== GALK2, Galactokinase 2 in Sus scrofa [A0A286ZPC6] ==

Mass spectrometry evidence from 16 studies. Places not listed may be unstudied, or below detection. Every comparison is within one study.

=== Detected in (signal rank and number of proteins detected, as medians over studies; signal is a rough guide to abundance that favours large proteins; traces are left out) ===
• pancreas  no. 750 of 6500 (2 studies, 660 to 840)
• duodenum  no. 770 of 3500 (1 study)
• ileum  no. 890 of 3300 (1 study)
• pituitary gland  no. 1300 of 6400 (1 study)
• kidney  no. 990 of 3300 (1 study)
• jejunum  no. 1000 of 3500 (1 study)
• stomach pylorus  no. 990 of 3000 (1 study)
• proximal colon  no. 1100 of 3500 (1 study)
• distal colon  no. 1200 of 3200 (1 study)
• stomach fundus  no. 1000 of 2400 (1 study)
• lung  no. 1500 of 4600 (1 study)
• oocytes  no. 910 of 1700 (1 study)
• cecum  no. 1500 of 3500 (1 study)
• pancreatic ductal organoids  no. 2400 of 8300 (1 study)
• lung  no. 1700 of 4200 (2 studies, 1400 to 2000)
• peripheral blood mononuclear cells  no. 1600 of 2800 (1 study)
• liver  no. 2400 of 5600 (1 study)
• lung lower lobe  no. 1900 of 3200 (1 study)
• lung upper lobe  no. 2000 of 2900 (1 study)
• endometrium  no. 2900 of 5100 (1 study)
• left atrium  no. 3000 of 5200 (1 study)
• right ventricle  no. 3000 of 5000 (1 study)
• right atrium  no. 3200 of 5200 (1 study)
• caudate nucleus  no. 3300 of 5100 (1 study)
• left ventricle  no. 3300 of 5000 (1 study)